== Danio rerio caspb (Caspase b) [Q504J1] ==

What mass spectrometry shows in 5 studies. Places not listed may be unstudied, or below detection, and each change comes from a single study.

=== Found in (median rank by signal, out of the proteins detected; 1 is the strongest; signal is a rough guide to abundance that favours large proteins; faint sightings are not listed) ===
  larval trunk; no. 750 of 5700 (1 study)
  embryo; no. 1600 of 7700 (1 study)
  larva; no. 1500 of 3500 (2 studies, 620 to 2300)
  sperm; no. 2700 of 4700 (1 study)